lacY Lactose permease, Escherichia coli [P02920]

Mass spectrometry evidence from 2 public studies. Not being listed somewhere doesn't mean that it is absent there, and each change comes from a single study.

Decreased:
Escherichia coli ATCC 25922 grown to early stationary phase in Mueller-Hinton broth; nitroxoline-resistant mutant M1 vs wild type: 1.9× (n=4)
Escherichia coli ATCC 25922 grown to early stationary phase in Mueller-Hinton broth; nitroxoline-resistant mutant M7 vs wild type: 2.2× (n=4)
Escherichia coli ATCC 25922 grown to early stationary phase in Mueller-Hinton broth; nitroxoline-resistant mutant M10 vs wild type: 1.7× (n=4)
engineered formatotrophic Escherichia coli K4 strains carrying the mevalonate pathway plasmid; K4M* strain vs K4e parental strain, during mevalonate production: 10× (n=4)
engineered formatotrophic Escherichia coli K4 strains carrying the mevalonate pathway plasmid; evolved K4Me1 vs K4e parental strain, during mevalonate production: 7.9× (n=4)
engineered formatotrophic Escherichia coli K4 strains carrying the mevalonate pathway plasmid; evolved K4Me2 vs K4e parental strain, during mevalonate production: 2.6× (n=4)